Protein composition of the whole mouse brain across diet-induced obesity and weight loss [1-501 of 7529]

Whole brains from male mice that were lean, obese on a high-fat diet, or recovering through weight loss were analysed by label-free data-independent mass spectrometry. All diet conditions and timepoints are pooled here to describe the protein content of the organ.

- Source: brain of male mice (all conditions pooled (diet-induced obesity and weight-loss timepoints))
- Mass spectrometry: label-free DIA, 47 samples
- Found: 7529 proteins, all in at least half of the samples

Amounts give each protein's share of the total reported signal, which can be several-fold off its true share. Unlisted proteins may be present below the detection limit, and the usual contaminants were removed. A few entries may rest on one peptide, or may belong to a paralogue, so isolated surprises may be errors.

gene	protein	abundance (%)
Mbp	Myelin basic protein	3.9
Plp1	Myelin proteolipid protein	2.6
Tubb4b	Tubulin beta-4B chain	1.6
Actg1	Actin, cytoplasmic 2	1.5
H4c1	Histone H4	1.3
Tuba1c	Tubulin alpha-1C chain	0.87
Atp1a2	Sodium/potassium-transporting ATPase subunit alpha-2	0.85
Gapdh	Glyceraldehyde-3-phosphate dehydrogenase	0.79
Atp5f1b	ATP synthase F(1) complex catalytic subunit beta, mitochondrial	0.79
Ckb	Creatine kinase B-type	0.7
Pkm	Pyruvate kinase PKM	0.66
Tuba4a	Tubulin alpha-4A chain	0.63
Ppia	Peptidyl-prolyl cis-trans isomerase A	0.6
Ywhab	14-3-3 protein beta/alpha	0.59
Hbb-b1	Hemoglobin subunit beta-1	0.59
Dpysl2	Dihydropyrimidinase-related protein 2	0.59
Atp5f1a	ATP synthase F(1) complex subunit alpha, mitochondrial	0.58
Tubb2a	Tubulin beta-2A chain	0.57
Atp1b1	Sodium/potassium-transporting ATPase subunit beta-1	0.57
Aldoa	Fructose-bisphosphate aldolase A	0.57
Ywhaz	14-3-3 protein zeta/delta	0.56
Slc25a5	ADP/ATP translocase 2	0.55
Tubb2b	Tubulin beta-2B chain	0.55
H2bc7/H2bc12	Histone H2B type 1-F/J/L	0.54
H2ax	Histone H2AX	0.53
Slc25a4	ADP/ATP translocase 1	0.51
Gnb1	Guanine nucleotide-binding protein G(I)/G(S)/G(T) subunit beta-1	0.5
Atp1a3	Sodium/potassium-transporting ATPase subunit alpha-3	0.46
Cnp	2',3'-cyclic-nucleotide 3'-phosphodiesterase	0.46
Hspa8	Heat shock cognate 71 kDa protein	0.44
Mdh2	Malate dehydrogenase, mitochondrial	0.41
Calm1/Calm2/Calm3	Calmodulin-1	0.4
Tubb5	Tubulin beta-5 chain	0.4
Tubb4a	Tubulin beta-4A chain	0.38
Eno1	Alpha-enolase	0.37
Eno2	Gamma-enolase	0.36
Tubb3	Tubulin beta-3 chain	0.36
Hsp90ab1	Heat shock protein HSP 90-beta	0.35
H3-5/H3-3a	Histone H3.3C	0.35
Thy1	Thy-1 membrane glycoprotein	0.34
Vdac1	Non-selective voltage-gated ion channel VDAC1	0.34
Nefl	Neurofilament light polypeptide	0.34
Camk2a	Calcium/calmodulin-dependent protein kinase type II subunit alpha	0.34
Gnai2	Guanine nucleotide-binding protein G(i) subunit alpha-2	0.33
Slc1a2	Excitatory amino acid transporter 2	0.33
Uba52	Ubiquitin-ribosomal protein eL40 fusion protein	0.32
Mdh1	Malate dehydrogenase, cytoplasmic	0.31
Ywhae	14-3-3 protein epsilon	0.31
Gnao1	Guanine nucleotide-binding protein G(o) subunit alpha	0.31
Nefm	Neurofilament medium polypeptide	0.31
Glul	Glutamine synthetase	0.3
Hspa2	Heat shock-related 70 kDa protein 2	0.3
Camk2d	Calcium/calmodulin-dependent protein kinase type II subunit delta	0.3
H2ac20/Hist2h2aa1	Histone H2A type 2-C	0.29
Cfl1	Cofilin-1	0.28
Stxbp1	Syntaxin-binding protein 1	0.28
Ckm	Creatine kinase M-type	0.28
Vim	Vimentin	0.27
Pgk1	Phosphoglycerate kinase 1	0.27
Cox4i1	Cytochrome c oxidase subunit 4 isoform 1, mitochondrial	0.26
Crmp1	Dihydropyrimidinase-related protein 1	0.26
Hba	Hemoglobin subunit alpha	0.25
Aco2	Aconitate hydratase, mitochondrial	0.25
Slc25a3	Solute carrier family 25 member 3	0.25
Atp1a1	Sodium/potassium-transporting ATPase subunit alpha-1	0.25
Aldoc	Fructose-bisphosphate aldolase C	0.24
H1-3	Histone H1.3	0.24
Got2	Aspartate aminotransferase, mitochondrial	0.24
Cs	Citrate synthase, mitochondrial	0.23
Cycs	Cytochrome c, somatic	0.23
Tpi1	Triosephosphate isomerase	0.23
Pebp1	Phosphatidylethanolamine-binding protein 1	0.23
Syn1	Synapsin-1	0.23
Sod1	Superoxide dismutase [Cu-Zn]	0.23
Gpm6a	Neuronal membrane glycoprotein M6-a	0.23
Eef1a1	Elongation factor 1-alpha 1	0.22
Dpysl3	Dihydropyrimidinase-related protein 3	0.22
Ppp3cb	Serine/threonine-protein phosphatase 2B catalytic subunit beta isoform	0.22
Fam110b	Protein FAM110B	0.21
Ldha	L-lactate dehydrogenase A chain	0.21
Ina	Alpha-internexin	0.2
Slc1a3	Excitatory amino acid transporter 1	0.2
Ywhag	14-3-3 protein gamma	0.2
Got1	Aspartate aminotransferase, cytoplasmic	0.2
Syn2	Synapsin-2	0.19
Ldhb	L-lactate dehydrogenase B chain	0.19
Prdx5	Peroxiredoxin-5, mitochondrial	0.19
Vdac2	Non-selective voltage-gated ion channel VDAC2	0.19
Dnm3	Dynamin-3	0.19
Cltc	Clathrin heavy chain 1	0.19
Atp6v1b2	V-type proton ATPase subunit B, brain isoform	0.19
Mog	Myelin-oligodendrocyte glycoprotein	0.18
Ndufa4	Cytochrome c oxidase subunit NDUFA4	0.18
Prdx6	Peroxiredoxin-6	0.18
Idh3a	Isocitrate dehydrogenase [NAD] subunit alpha, mitochondrial	0.18
Nsf	Vesicle-fusing ATPase	0.17
Syt1	Synaptotagmin-1	0.17
H1-4	Histone H1.4	0.17
Cox5a	Cytochrome c oxidase subunit 5A, mitochondrial	0.17
Uqcrc2	Cytochrome b-c1 complex subunit 2, mitochondrial	0.16
Atp5f1c	ATP synthase F(1) complex subunit gamma, mitochondrial	0.16
Hspe1	10 kDa heat shock protein, mitochondrial	0.16
Gstm7	Glutathione S-transferase Mu 7	0.16
Gdi1	Rab GDP dissociation inhibitor alpha	0.16
Atp5pd	ATP synthase peripheral stalk subunit d, mitochondrial	0.16
Hk1	Hexokinase-1	0.16
Basp1	Brain acid soluble protein 1	0.15
Pgam2	Phosphoglycerate mutase 2	0.15
Atp5mg	ATP synthase F(0) complex subunit g, mitochondrial	0.15
Sh3gl1	Endophilin-A2	0.15
Mtco2	Cytochrome c oxidase subunit 2	0.15
Atp5po	ATP synthase peripheral stalk subunit OSCP, mitochondrial	0.15
Sptan1	Spectrin alpha chain, non-erythrocytic 1	0.15
Snap25	Synaptosomal-associated protein 25	0.15
Gstm1	Glutathione S-transferase Mu 1	0.14
Atp5pb	ATP synthase peripheral stalk subunit b, mitochondrial	0.14
Atp6v0d1	V-type proton ATPase subunit d 1	0.14
Rabepk	Rab9 effector protein with kelch motifs	0.14
Dnm2	Dynamin-2	0.14
Cox5b	Cytochrome c oxidase subunit 5B, mitochondrial	0.14
Slc5a6	Sodium-dependent multivitamin transporter	0.14
Dnm1	Dynamin-1	0.13
Ywhaq	14-3-3 protein theta	0.13
Pdha1	Pyruvate dehydrogenase E1 component subunit alpha, somatic form, mitochondrial	0.13
Ywhah	14-3-3 protein eta	0.13
Gpi	Glucose-6-phosphate isomerase	0.13
Abat	4-aminobutyrate aminotransferase, mitochondrial	0.13
Ncam1	Neural cell adhesion molecule 1	0.13
Arf1	ADP-ribosylation factor 1	0.12
Hsp90aa1	Heat shock protein HSP 90-alpha	0.12
Tubb6	Tubulin beta-6 chain	0.12
Uchl1	Ubiquitin carboxyl-terminal hydrolase isozyme L1	0.12
Ppp3ca	Protein phosphatase 3 catalytic subunit alpha	0.12
Rab3a	Ras-related protein Rab-3A	0.12
Atp6v1a	V-type proton ATPase catalytic subunit A	0.12
Gstp1	Glutathione S-transferase P 1	0.12
Syp	Synaptophysin	0.12
Atp5mf	ATP synthase F(0) complex subunit f, mitochondrial	0.12
Ckmt1	Creatine kinase U-type, mitochondrial	0.12
Glud1	Glutamate dehydrogenase 1, mitochondrial	0.12
Sod2	Superoxide dismutase [Mn], mitochondrial	0.12
Sncb	Beta-synuclein	0.11
Tpm3	Tropomyosin alpha-3 chain	0.11
Uqcrb	Cytochrome b-c1 complex subunit 7	0.11
Ca2	Carbonic anhydrase 2	0.11
Pdhb	Pyruvate dehydrogenase E1 component subunit beta, mitochondrial	0.11
Psap	Prosaposin	0.11
Marcks	Myristoylated alanine-rich C-kinase substrate	0.11
Mapt	Microtubule-associated protein tau	0.11
Sptbn1	Spectrin beta chain, non-erythrocytic 1	0.11
Pgam1	Phosphoglycerate mutase 1	0.11
Stx1b	Syntaxin-1B	0.1
Map2	Microtubule-associated protein 2	0.1
Vsnl1	Visinin-like protein 1	0.1
Uqcrc1	Cytochrome b-c1 complex subunit 1, mitochondrial	0.1
Dctn1	Dynactin subunit 1	0.1
Atp6v0a1	V-type proton ATPase 116 kDa subunit a 1	0.1
Hpca	Neuron-specific calcium-binding protein hippocalcin	0.1
Nme1	Nucleoside diphosphate kinase A	0.098
Amph	Amphiphysin	0.098
Prdx1	Peroxiredoxin-1	0.098
Ube2n	Ubiquitin-conjugating enzyme E2 N	0.098
Gfap	Glial fibrillary acidic protein	0.097
Atp1b2	Sodium/potassium-transporting ATPase subunit beta-2	0.097
Cox6c	Cytochrome c oxidase subunit 6C	0.097
Cldn11	Claudin-11	0.097
Cyc1	Cytochrome c1, heme protein, mitochondrial	0.097
Ndufs1	NADH-ubiquinone oxidoreductase 75 kDa subunit, mitochondrial	0.096
Slc25a12	Electrogenic aspartate/glutamate antiporter SLC25A12, mitochondrial	0.096
Pacsin1	Protein kinase C and casein kinase substrate in neurons protein 1	0.096
Hnrnpa2b1	Heterogeneous nuclear ribonucleoproteins A2/B1	0.095
Pfn2	Profilin-2	0.093
Septin7	Septin-7	0.093
Hspd1	60 kDa heat shock protein, mitochondrial	0.092
Nme2	Nucleoside diphosphate kinase B	0.091
Alb	Albumin	0.09
Syngr3	Synaptogyrin-3	0.09
Nefh	Neurofilament heavy polypeptide	0.089
Nherf1	Na(+)/H(+) exchange regulatory cofactor NHE-RF1	0.089
Snca	Alpha-synuclein	0.088
Rtn1	Reticulon-1	0.088
Dlat	Dihydrolipoyllysine-residue acetyltransferase component of pyruvate dehydrogenase complex, mitochondrial	0.088
Gdi2	Rab GDP dissociation inhibitor beta	0.086
Sucla2	Succinate--CoA ligase [ADP-forming] subunit beta, mitochondrial	0.085
Slc25a11	Mitochondrial 2-oxoglutarate/malate carrier protein	0.085
Ndufa10	NADH dehydrogenase [ubiquinone] 1 alpha subcomplex subunit 10, mitochondrial	0.085
Slc6a11	Sodium- and chloride-dependent GABA transporter 3	0.085
Vcp	Transitional endoplasmic reticulum ATPase	0.084
Gap43	Neuromodulin	0.083
Cox7a2	Cytochrome c oxidase subunit 7A2, mitochondrial	0.082
Ndrg2	Protein NDRG2	0.082
Atp2b2	Plasma membrane calcium-transporting ATPase 2	0.082
Calb2	Calretinin	0.081
Ogdh	2-oxoglutarate dehydrogenase complex component E1	0.081
Ap2a1	AP-2 complex subunit alpha-1	0.081
Pcp4	Calmodulin regulator protein PCP4	0.081
Prdx2	Peroxiredoxin-2	0.08
Pygm	Glycogen phosphorylase, muscle form	0.08
Mag	Myelin-associated glycoprotein	0.08
Camk2b	Calcium/calmodulin-dependent protein kinase type II subunit beta	0.08
Atp6v1e1	V-type proton ATPase subunit E 1	0.08
Hnrnpk	Heterogeneous nuclear ribonucleoprotein K	0.078
Atp2b1	Plasma membrane calcium-transporting ATPase 1	0.078
Map6	Microtubule-associated protein 6	0.076
Sirpa	Tyrosine-protein phosphatase non-receptor type substrate 1	0.076
Ak1	Adenylate kinase isoenzyme 1	0.076
Nptn	Neuroplastin	0.076
Prdx3	Thioredoxin-dependent peroxide reductase, mitochondrial	0.075
Ppp2r1a	Serine/threonine-protein phosphatase 2A 65 kDa regulatory subunit A alpha isoform	0.075
Dbi	Acyl-CoA-binding protein	0.075
Ahcyl1	S-adenosylhomocysteine hydrolase-like protein 1	0.075
Atp2b4	Plasma membrane calcium-transporting ATPase 4	0.075
Hint1	Adenosine 5'-monophosphoramidase HINT1	0.074
Hspa9	Stress-70 protein, mitochondrial	0.074
Clta	Clathrin light chain A	0.073
Pus7	Pseudouridylate synthase 7 homolog	0.073
Ap2b1	AP-2 complex subunit beta	0.073
Ap2m1	AP-2 complex subunit mu	0.072
FAM120A	Constitutive coactivator of PPAR-gamma-like protein 1	0.071
Arhgdia	Rho GDP-dissociation inhibitor 1	0.071
Atp5me	ATP synthase F(0) complex subunit e, mitochondrial	0.07
Sv2a	Synaptic vesicle glycoprotein 2A	0.069
Pfn1	Profilin-1	0.068
Bcan	Brevican core protein	0.068
Vamp2	Vesicle-associated membrane protein 2	0.067
Eno3	Beta-enolase	0.067
Syngr1	Synaptogyrin-1	0.067
Cntn1	Contactin-1	0.067
Vdac3	Non-selective voltage-gated ion channel VDAC3	0.067
Ppp2ca	Serine/threonine-protein phosphatase 2A catalytic subunit alpha isoform	0.067
Pura	Transcriptional activator protein Pur-alpha	0.067
Rab11b	Ras-related protein Rab-11B	0.066
Gda	Guanine deaminase	0.066
Hspa12a	Heat shock 70 kDa protein 12A	0.066
Slc3a2	Amino acid transporter heavy chain SLC3A2	0.066
Omg	Oligodendrocyte-myelin glycoprotein	0.066
Plce1	1-phosphatidylinositol 4,5-bisphosphate phosphodiesterase epsilon-1	0.066
Camk2g	Calcium/calmodulin-dependent protein kinase type II subunit gamma	0.065
Rac1	Ras-related C3 botulinum toxin substrate 1	0.065
Sdha	Succinate dehydrogenase [ubiquinone] flavoprotein subunit, mitochondrial	0.065
Tufm	Elongation factor Tu, mitochondrial	0.065
Ube2v1	Ubiquitin-conjugating enzyme E2 variant 1	0.065
Eef1a2	Elongation factor 1-alpha 2	0.065
Cplx2	Complexin-2	0.064
Atp5mk	ATP synthase F(0) complex subunit k, mitochondrial	0.064
Acat1	Acetyl-CoA acetyltransferase, mitochondrial	0.064
Ppp3r1	Calcineurin subunit B type 1	0.064
Stmn1	Stathmin	0.063
Atp5pf	ATP synthase peripheral stalk subunit F6, mitochondrial	0.063
Ndufa13	NADH dehydrogenase [ubiquinone] 1 alpha subcomplex subunit 13	0.063
Uba1	Ubiquitin-like modifier-activating enzyme 1	0.063
Ndufa2	NADH dehydrogenase [ubiquinone] 1 alpha subcomplex subunit 2	0.063
Lsamp	Limbic system-associated membrane protein	0.063
Napb	Beta-soluble NSF attachment protein	0.063
Dlst	Dihydrolipoyllysine-residue succinyltransferase component of 2-oxoglutarate dehydrogenase complex, mitochondrial	0.063
Wdr1	WD repeat-containing protein 1	0.062
Uqcrq	Cytochrome b-c1 complex subunit 8	0.062
Sfxn3	Sideroflexin-3	0.062
Napg	Gamma-soluble NSF attachment protein	0.062
Sirt2	NAD-dependent protein deacetylase sirtuin-2	0.062
Ank3	Ankyrin-3	0.061
Atp6v1h	V-type proton ATPase subunit H	0.061
Calr	Calreticulin	0.061
Qdpr	Dihydropteridine reductase	0.06
Anxa5	Annexin A5	0.06
Csrp1	Cysteine and glycine-rich protein 1	0.06
Pfkm	ATP-dependent 6-phosphofructokinase, muscle type	0.06
Arpc4	Actin-related protein 2/3 complex subunit 4	0.059
Slc17a7	Vesicular glutamate transporter 1	0.059
Tnr	Tenascin-R	0.059
Xpo1	Exportin-1	0.059
Hnrnpu	Heterogeneous nuclear ribonucleoprotein U	0.058
Cend1	Cell cycle exit and neuronal differentiation protein 1	0.058
Rab5a	Ras-related protein Rab-5A	0.058
Plec	Plectin	0.058
Cisd1	CDGSH iron-sulfur domain-containing protein 1	0.057
Pcsk1n	ProSAAS	0.057
Septin3	Neuronal-specific septin-3	0.057
Hspa4l	Heat shock 70 kDa protein 4L	0.057
Uqcrfs1	Cytochrome b-c1 complex subunit Rieske, mitochondrial	0.056
Map1b	Microtubule-associated protein 1B	0.056
Ndufb5	NADH dehydrogenase [ubiquinone] 1 beta subcomplex subunit 5, mitochondrial	0.056
Sdhb	Succinate dehydrogenase [ubiquinone] iron-sulfur subunit, mitochondrial	0.056
Acot7	Cytosolic acyl coenzyme A thioester hydrolase	0.056
Ran	GTP-binding nuclear protein Ran	0.056
Eef1g	Elongation factor 1-gamma	0.055
Cadm3	Cell adhesion molecule 3	0.055
Sh3gl2	Endophilin-A1	0.055
Phb2	Prohibitin-2	0.055
Eif4a1	Eukaryotic initiation factor 4A-I	0.055
Ddah1	N(G),N(G)-dimethylarginine dimethylaminohydrolase 1	0.054
Atp2a2	Sarcoplasmic/endoplasmic reticulum calcium ATPase 2	0.054
Usp5	Ubiquitin carboxyl-terminal hydrolase 5	0.054
Pdia3	Protein disulfide-isomerase A3	0.053
Cltb	Clathrin light chain B	0.053
Scamp5	Secretory carrier-associated membrane protein 5	0.053
Ndufv2	NADH dehydrogenase [ubiquinone] flavoprotein 2, mitochondrial	0.052
Park7	Parkinson disease protein 7 homolog	0.052
Ndufv1	NADH dehydrogenase [ubiquinone] flavoprotein 1, mitochondrial	0.052
Phgdh	D-3-phosphoglycerate dehydrogenase	0.052
Gstm5	Glutathione S-transferase Mu 5	0.052
Dld	Dihydrolipoyl dehydrogenase, mitochondrial	0.052
Bin1	Myc box-dependent-interacting protein 1	0.052
Dynll2	Dynein light chain 2, cytoplasmic	0.051
Ndufs8	NADH dehydrogenase [ubiquinone] iron-sulfur protein 8, mitochondrial	0.051
Eml1	Echinoderm microtubule-associated protein-like 1	0.051
Aldh5a1	Succinate-semialdehyde dehydrogenase, mitochondrial	0.051
Ndufb10	NADH dehydrogenase [ubiquinone] 1 beta subcomplex subunit 10	0.051
Ptprz1	Receptor-type tyrosine-protein phosphatase zeta	0.051
Gnaq	Guanine nucleotide-binding protein G(q) subunit alpha	0.051
Ntm	Neurotrimin	0.051
Ndufs2	NADH dehydrogenase [ubiquinone] iron-sulfur protein 2, mitochondrial	0.051
Dstn	Destrin	0.051
Eef2	Elongation factor 2	0.051
Ndufa12	NADH dehydrogenase [ubiquinone] 1 alpha subcomplex subunit 12	0.051
Hnrnpd	Heterogeneous nuclear ribonucleoprotein D0	0.051
Cox6a1	Cytochrome c oxidase subunit 6A1, mitochondrial	0.051
Stip1	Stress-induced-phosphoprotein 1	0.05
Spta1	Spectrin alpha chain, erythrocytic 1	0.05
Aldh2	Aldehyde dehydrogenase, mitochondrial	0.05
Tppp	Tubulin polymerization-promoting protein	0.05
Nfasc	Neurofascin	0.05
Efhd2	EF-hand domain-containing protein D2	0.05
Rtn3	Reticulon-3	0.049
Hspa1b/Hspa1a	Heat shock 70 kDa protein 1B	0.049
Capzb	F-actin-capping protein subunit beta	0.049
Rab7a	Ras-related protein Rab-7a	0.048
Map1a	Microtubule-associated protein 1A	0.048
Hspa4	Heat shock 70 kDa protein 4	0.048
Arpc5l	Actin-related protein 2/3 complex subunit 5-like protein	0.048
Idh3g	Isocitrate dehydrogenase [NAD] subunit gamma 1, mitochondrial	0.048
Ndufs3	NADH dehydrogenase [ubiquinone] iron-sulfur protein 3, mitochondrial	0.048
Immt	MICOS complex subunit Mic60	0.048
Rab1a	Ras-related protein Rab-1A	0.048
Ndufs7	NADH dehydrogenase [ubiquinone] iron-sulfur protein 7, mitochondrial	0.048
Sfxn5	Sideroflexin-5	0.048
Fh	Fumarate hydratase, mitochondrial	0.047
Septin5	Septin-5	0.047
Hnrnpa1	Heterogeneous nuclear ribonucleoprotein A1	0.047
Apoo	MICOS complex subunit Mic26	0.047
Hnrnpa3	Heterogeneous nuclear ribonucleoprotein A3	0.047
Rps18	Small ribosomal subunit protein uS13	0.047
Rab6b	Ras-related protein Rab-6B	0.047
Nipsnap1	Protein NipSnap homolog 1	0.047
Dpp6	A-type potassium channel modulatory protein DPP6	0.047
Cand1	Cullin-associated NEDD8-dissociated protein 1	0.047
Capza2	F-actin-capping protein subunit alpha-2	0.046
Ctsd	Cathepsin D	0.046
Oplah	5-oxoprolinase	0.046
Calb1	Calbindin	0.046
Ndufc2	NADH dehydrogenase [ubiquinone] 1 subunit C2	0.046
Psat1	Phosphoserine aminotransferase	0.046
Lasp1	LIM and SH3 domain protein 1	0.046
Mapk1	Mitogen-activated protein kinase 1	0.046
Cct8	T-complex protein 1 subunit theta	0.046
Pgrmc1	Membrane-associated progesterone receptor component 1	0.046
Prkcg	Protein kinase C gamma type	0.046
Snap91	Clathrin coat assembly protein AP180	0.045
Gpd2	Glycerol-3-phosphate dehydrogenase, mitochondrial	0.045
Phb1	Prohibitin 1	0.045
Capza1	F-actin-capping protein subunit alpha-1	0.045
Rida	2-iminobutanoate/2-iminopropanoate deaminase	0.045
Txn	Thioredoxin	0.045
Ncdn	Neurochondrin	0.045
Srpk2	SRSF protein kinase 2	0.045
Pdxk	Pyridoxal kinase	0.045
Ndufa9	NADH dehydrogenase [ubiquinone] 1 alpha subcomplex subunit 9, mitochondrial	0.045
Epb41l3	Band 4.1-like protein 3	0.045
Fus	RNA-binding protein FUS	0.044
Otub1	Ubiquitin thioesterase OTUB1	0.044
Uqcr11	Cytochrome b-c1 complex subunit 10	0.044
Pfkp	ATP-dependent 6-phosphofructokinase, platelet type	0.044
Slc4a4	Electrogenic sodium bicarbonate cotransporter 1	0.044
Asrgl1	Isoaspartyl peptidase/L-asparaginase	0.044
Scrn1	Secernin-1	0.044
Ndufb11	NADH dehydrogenase [ubiquinone] 1 beta subcomplex subunit 11, mitochondrial	0.044
Rps14	Small ribosomal subunit protein uS11	0.043
Nrgn	Neurogranin	0.043
Cd47	Leukocyte surface antigen CD47	0.043
Atp5f1d	ATP synthase F(1) complex subunit delta, mitochondrial	0.043
Ank2	Ankyrin-2	0.043
Suclg1	Succinate--CoA ligase [ADP/GDP-forming] subunit alpha, mitochondrial	0.043
Napa	Alpha-soluble NSF attachment protein	0.043
Camkv	CaM kinase-like vesicle-associated protein	0.042
Ptpa	Serine/threonine-protein phosphatase 2A activator	0.042
Oxct1	Succinyl-CoA:3-ketoacid coenzyme A transferase 1, mitochondrial	0.042
Cadm2	Cell adhesion molecule 2	0.042
Pygb	Glycogen phosphorylase, brain form	0.042
Mal2	Protein MAL2	0.042
Sv2b	Synaptic vesicle glycoprotein 2B	0.042
Add2	Beta-adducin	0.042
Cnrip1	CB1 cannabinoid receptor-interacting protein 1	0.041
Actb	Actin, cytoplasmic 1	0.041
Canx	Calnexin	0.041
Rps3	Small ribosomal subunit protein uS3	0.041
Igsf8	Immunoglobulin superfamily member 8	0.041
Cadps	Calcium-dependent secretion activator 1	0.041
St13	Hsc70-interacting protein	0.041
Pea15	Astrocytic phosphoprotein PEA-15	0.041
H1-5	Histone H1.5	0.041
Akr1b1	Aldo-keto reductase family 1 member B1	0.041
Akr1a1	Aldo-keto reductase family 1 member A1	0.041
Ap2s1	AP-2 complex subunit sigma	0.041
Hnrnpc	Heterogeneous nuclear ribonucleoproteins C1/C2	0.04
Pgm1	Phosphoglucomutase-1	0.04
Htt	Huntingtin	0.04
Tkt	Transketolase	0.04
Hspa5	Endoplasmic reticulum chaperone BiP	0.039
Auh	Methylglutaconyl-CoA hydratase, mitochondrial	0.039
Cbr1	Carbonyl reductase [NADPH] 1	0.039
Cct3	T-complex protein 1 subunit gamma	0.039
Acot13	Acyl-coenzyme A thioesterase 13	0.039
Map1lc3b	Microtubule-associated protein 1 light chain 3 beta	0.039
Slc12a5	Solute carrier family 12 member 5	0.039
Add1	Alpha-adducin	0.039
H1-0	Histone H1.0	0.039
Tagln3	Transgelin-3	0.039
Taldo1	Transaldolase	0.039
Antxr1	Anthrax toxin receptor 1	0.039
Etfb	Electron transfer flavoprotein subunit beta	0.039
Pdxp	Chronophin	0.038
Myo5a	Unconventional myosin-Va	0.038
Cyfip2	Cytoplasmic FMR1-interacting protein 2	0.038
Hsp90b1	Endoplasmin	0.038
Nipsnap2	Protein NipSnap homolog 2	0.037
Slc2a3	Solute carrier family 2, facilitated glucose transporter member 3	0.037
Crip2	Cysteine-rich protein 2	0.037
Rpl27a	Large ribosomal subunit protein uL15	0.037
Ppp1ca	Serine/threonine-protein phosphatase PP1-alpha catalytic subunit	0.037
Mtatp8	ATP synthase F(0) complex subunit 8	0.037
Ndufs4	NADH dehydrogenase [ubiquinone] iron-sulfur protein 4, mitochondrial	0.037
Gls	Glutaminase kidney isoform, mitochondrial	0.037
Atp6v1f	V-type proton ATPase subunit F	0.037
Tomm70	Mitochondrial import receptor subunit TOM70	0.037
Hadhb	Trifunctional enzyme subunit beta, mitochondrial	0.036
Vapb	Vesicle-associated membrane protein-associated protein B	0.036
Rpsa	Small ribosomal subunit protein uS2	0.036
Rplp2	Large ribosomal subunit protein P2	0.036
Cox6b1	Cytochrome c oxidase subunit 6B1	0.036
Ndufb4	NADH dehydrogenase [ubiquinone] 1 beta subcomplex subunit 4	0.036
Stmn2	Stathmin-2	0.036
Phf24	PHD finger protein 24	0.035
Septin6	Septin-6	0.035
Impa1	Inositol monophosphatase 1	0.035
Hprt1	Hypoxanthine-guanine phosphoribosyltransferase	0.035
Macroh2a1	Core histone macro-H2A.1	0.035
Esd	S-formylglutathione hydrolase	0.035
Pafah1b1	Platelet-activating factor acetylhydrolase IB subunit beta	0.035
Fscn1	Fascin	0.035
Hnrnph1	Heterogeneous nuclear ribonucleoprotein H	0.035
Actr3	Actin-related protein 3	0.035
Dnm1l	Dynamin-1-like protein	0.035
Septin11	Septin-11	0.035
Srsf3	Serine/arginine-rich splicing factor 3	0.035
Prkaca	cAMP-dependent protein kinase catalytic subunit alpha	0.035
Actr2	Actin-related protein 2	0.035
Atp6v1d	V-type proton ATPase subunit D	0.034
Ap2a2	AP-2 complex subunit alpha-2	0.034
Gpd1	Glycerol-3-phosphate dehydrogenase [NAD(+)], cytoplasmic	0.034
Asb6	Ankyrin repeat and SOCS box protein 6	0.034
Cyrib	CYFIP-related Rac1 interactor B	0.034
Apoe	Apolipoprotein E	0.034
Ndufb8	NADH dehydrogenase [ubiquinone] 1 beta subcomplex subunit 8, mitochondrial	0.033
Atp5f1e	ATP synthase F(1) complex subunit epsilon, mitochondrial	0.033
Rtn4	Reticulon-4	0.033
Septin8	Septin-8	0.033
Slc25a22	Mitochondrial glutamate carrier 1	0.033
Stx1a	Syntaxin-1A	0.033
Myh10	Myosin-10	0.032
Slc6a1	Sodium- and chloride-dependent GABA transporter 1	0.032
Dbn1	Drebrin	0.032
Ckap5	Cytoskeleton-associated protein 5	0.032
Anxa6	Annexin A6	0.032
Hibadh	3-hydroxyisobutyrate dehydrogenase, mitochondrial	0.032
Rpl7	Large ribosomal subunit protein uL30	0.032
Rab2a	Ras-related protein Rab-2A	0.032
Arpc2	Actin-related protein 2/3 complex subunit 2	0.032
Pc	Pyruvate carboxylase, mitochondrial	0.032
Cyfip1	Cytoplasmic FMR1-interacting protein 1	0.032
Atp1b3	Sodium/potassium-transporting ATPase subunit beta-3	0.031
Rps13	Small ribosomal subunit protein uS15	0.031
Cap2	Adenylyl cyclase-associated protein 2	0.031
Arpc1a	Actin-related protein 2/3 complex subunit 1A	0.031
Dlg4	Disks large homolog 4	0.031
Rpl13	Large ribosomal subunit protein eL13	0.031
Bcas1	Breast carcinoma-amplified sequence 1 homolog	0.031
Lin7a	Protein lin-7 homolog A	0.031
Tceal5	Transcription elongation factor A protein-like 5	0.031
Pcbp2	Poly(rC)-binding protein 2	0.031
Rps19	Small ribosomal subunit protein eS19	0.031
Cadm4	Cell adhesion molecule 4	0.031
Aak1	AP2-associated protein kinase 1	0.031
H2bc26/H2bu2	Histone H2B type 3-B	0.031
Crym	Ketimine reductase mu-crystallin	0.031
Rala	Ras-related protein Ral-A	0.031
Ca1	Carbonic anhydrase 1	0.031
Arpc3	Actin-related protein 2/3 complex subunit 3	0.031
Rack1	Small ribosomal subunit protein RACK1	0.03
C1qbp	Complement component 1 Q subcomponent-binding protein, mitochondrial	0.03
Mtmr2	Phosphatidylinositol-3,5-bisphosphate 3-phosphatase MTMR2	0.03
Dmxl2	DmX-like protein 2	0.03

Myelin basic protein and proteolipid protein lead the list, and CNP also ranks highly, reflecting the abundance of myelin made by oligodendrocytes. Neuronal proteins such as neurofilament light chain, gamma-enolase, CaMKII alpha and Thy-1 sit alongside the astrocytic glutamate transporter EAAT2 and sodium pump subunits. Haemoglobin reflects blood retained in the organ.